**13-HDoHE**

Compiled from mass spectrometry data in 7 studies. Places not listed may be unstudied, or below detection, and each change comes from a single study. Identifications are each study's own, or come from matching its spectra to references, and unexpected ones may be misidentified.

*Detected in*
blood plasma (Homo sapiens) [1 study]
liver (Homo sapiens) [1 study]
heart (Mus musculus) [1 study]
lung (Mus musculus) [1 study]
colon (Mus musculus) [1 study]
blood plasma (Mus musculus) [1 study]
colon (Rattus norvegicus) [1 study]
blood plasma (Rattus norvegicus) [1 study]

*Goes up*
blood plasma of male F344 Pirc rats; low-dose TP-252 vs control diet: 2.8x (n=7)

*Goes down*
tumor-adjacent normal colon of male F344 Pirc rats; naproxen vs control diet: 3.5x (n=6)
tumor-adjacent normal colon of male F344 Pirc rats; high-dose TP-252 plus naproxen vs high-dose TP-252 alone: 2.9x (n=7)
tumor-adjacent normal colon of male F344 Pirc rats; high-dose TP-252 plus naproxen vs control diet: 3.9x (n=7)